Title: XP_021423791.1 (beta-2-glycoprotein 1-like) in Oncorhynchus mykiss

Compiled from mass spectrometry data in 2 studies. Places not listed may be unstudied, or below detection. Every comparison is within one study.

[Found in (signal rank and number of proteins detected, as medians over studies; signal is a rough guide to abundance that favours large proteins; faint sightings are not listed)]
coelomic fluid [no. 54 of 430 (1 study)]

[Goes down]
17α-ethinylestradiol (lower level) vs DMSO solvent control — whole-body alevins of rainbow trout — quantified only in DMSO control (n=3)
17α-ethinylestradiol (higher level) vs DMSO solvent control — whole-body alevins of rainbow trout — quantified only in DMSO control (n=3)